Oryctolagus cuniculus PSMA1 (Proteasome subunit alpha type) [G1SDA8]

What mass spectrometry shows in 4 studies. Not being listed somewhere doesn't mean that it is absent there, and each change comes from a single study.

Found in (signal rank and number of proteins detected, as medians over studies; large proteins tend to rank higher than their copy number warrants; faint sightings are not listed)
  seminal plasma; no. 170 of 460 (1 study)
  heart left ventricle; no. 550 of 4300 (1 study)
  liver (Oryctolagus cuniculus with Rabbit haemorrhagic disease virus); no. 550 of 1200 (1 study)
  liver; no. 640 of 1100 (1 study)

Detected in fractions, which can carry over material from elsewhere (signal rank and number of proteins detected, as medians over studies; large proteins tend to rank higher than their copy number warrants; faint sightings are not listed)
  brain, extracellular vesicles; no. 86 of 1600 (1 study)